== Protein SYG1 (SYG1), Saccharomyces cerevisiae ==

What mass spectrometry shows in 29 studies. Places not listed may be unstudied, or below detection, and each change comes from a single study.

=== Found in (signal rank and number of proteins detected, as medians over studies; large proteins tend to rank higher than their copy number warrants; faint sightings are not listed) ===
cultured cells [no. 2300 of 3800 (19 studies, middle half 1700 to 2600)]

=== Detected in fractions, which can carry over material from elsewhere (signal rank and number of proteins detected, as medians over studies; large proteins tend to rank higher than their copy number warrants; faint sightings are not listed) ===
cultured cells, vacuolar membrane [no. 130 of 2600 (1 study)]
cultured cells, ER membranes, Elo3 immunoisolation [no. 200 of 2100 (1 study)]
cultured cells, carbonate-washed membranes [no. 340 of 2900 (1 study)]
cultured cells, vacuoles [no. 310 of 2100 (1 study)]
cultured cells, ER membranes, Rtn1 immunoisolation [no. 440 of 1600 (1 study)]
cultured cells, crude membranes [no. 880 of 3500 (1 study)]
cultured cells, 6,000 g pellet [no. 1000 of 4000 (1 study)]
cultured cells, nucleus [no. 1000 of 3400 (1 study)]

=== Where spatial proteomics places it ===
plasma membrane [yeast cells]
vacuole (UniProt gives cell membrane) [yeast cells]

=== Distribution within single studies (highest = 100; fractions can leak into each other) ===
fractions of cultured cells: ER membranes, Rtn1 immunoisolation 100, carbonate-washed membranes 78, crude membranes 33, whole 13
fractions of cultured cells: 6,000 g pellet 100, 3,000 g pellet 61, 12,000 g pellet 48, 1,000 g pellet 43, down to 24,000 g pellet 6

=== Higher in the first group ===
nitrogen limitation (C/N 30) vs carbon limitation, in Saccharomyces cerevisiae chemostat cultures at dilution rate 0.2 per hour: 1.9× (n=2)
nitrogen limitation (C/N 50) vs carbon limitation, in Saccharomyces cerevisiae chemostat cultures at dilution rate 0.2 per hour: 2.3× (n=2)
nitrogen limitation (C/N 115) vs carbon limitation, in Saccharomyces cerevisiae chemostat cultures at dilution rate 0.2 per hour: 2.7× (n=2)
desiccated and rehydrated soluble fraction vs total lysate, in clarified lysate of Saccharomyces cerevisiae BY4742 cells from log-phase culture: 2.6× (n=3)

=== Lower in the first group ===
8 mM DTT (2 h) vs untreated, in whole-cell homogenate of Saccharomyces cerevisiae (strain SSY122) cells grown in SCD medium: 1.6× (n=3)
prior heat shock vs no heat shock, 1 h glucose starvation, in haploid Saccharomyces cerevisiae cells grown in SCD medium: 1.7× (n=4)

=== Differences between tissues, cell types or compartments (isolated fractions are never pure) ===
Elo3-isolated ER membranes vs whole cell lysate, in Saccharomyces cerevisiae cells expressing Elo3 bait grown in SCD complete medium: 18× higher (n=3)
Rtn1-isolated ER membranes vs whole cell lysate, in Saccharomyces cerevisiae cells expressing Rtn1 bait grown in SCD complete medium: 15× higher (n=3)

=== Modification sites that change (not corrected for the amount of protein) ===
S147 phosphorylation (P40528): starvation vs exponential growth, in Saccharomyces cerevisiae BY4741 cells: 3.8× higher (n=2)
S175 phosphorylation (P40528): nitrogen starvation vs exponential growth, wild type, in Saccharomyces cerevisiae wild-type cells grown in synthetic dextrose complete medium: 1.5× higher (n=6)
S179 phosphorylation (P40528): starvation vs exponential growth, in Saccharomyces cerevisiae BY4741 cells: 5.1× lower (n=2)
S44 phosphorylation (P40528): nitrogen starvation vs exponential growth, wild type, in Saccharomyces cerevisiae wild-type cells grown in synthetic dextrose complete medium: 1.5× lower (n=6)
S859 phosphorylation (P40528): rapamycin for 1 h vs untreated, in npr1 deletion cells, in Saccharomyces cerevisiae cells grown in synthetic dextrose complete medium: 3× higher (n=3)
S859 phosphorylation (P40528): 8 days of starvation vs exponential growth, both untreated, in Saccharomyces cerevisiae cells grown in SD medium: 4.5× lower (n=3)
S859 phosphorylation (P40528): starvation vs exponential growth, in Saccharomyces cerevisiae BY4741 cells: 15× lower (n=2)
S860 phosphorylation (P40528): rapamycin for 1 h vs untreated, in npr1 deletion cells, in Saccharomyces cerevisiae cells grown in synthetic dextrose complete medium: 1.6× higher (n=3)
S860 phosphorylation (P40528): 8 days of starvation vs exponential growth, both untreated, in Saccharomyces cerevisiae cells grown in SD medium: 2.5× lower (n=3)
S860 phosphorylation (P40528): nitrogen starvation vs exponential growth, wild type, in Saccharomyces cerevisiae wild-type cells grown in synthetic dextrose complete medium: 1.7× higher (n=6)
S860 phosphorylation (P40528): starvation vs exponential growth, in Saccharomyces cerevisiae BY4741 cells: 14× lower (n=2)
S866 phosphorylation (P40528): starvation vs exponential growth, in Saccharomyces cerevisiae BY4741 cells: quantified only in Exponential (n=2)
S868 phosphorylation (P40528): rapamycin for 1 h vs untreated, in npr1 deletion cells, in Saccharomyces cerevisiae cells grown in synthetic dextrose complete medium: 1.5× lower (n=3)
S868 phosphorylation (P40528): 8 days of starvation vs exponential growth, both untreated, in Saccharomyces cerevisiae cells grown in SD medium: quantified only in exponential untreated (n=3)
S868 phosphorylation (P40528): heat shock vs exponential growth, both untreated, in Saccharomyces cerevisiae cells grown in SD medium: 2.7× higher (n=3)
S868 phosphorylation (P40528): nitrogen starvation vs exponential growth, wild type, in Saccharomyces cerevisiae wild-type cells grown in synthetic dextrose complete medium: 2.2× lower (n=6)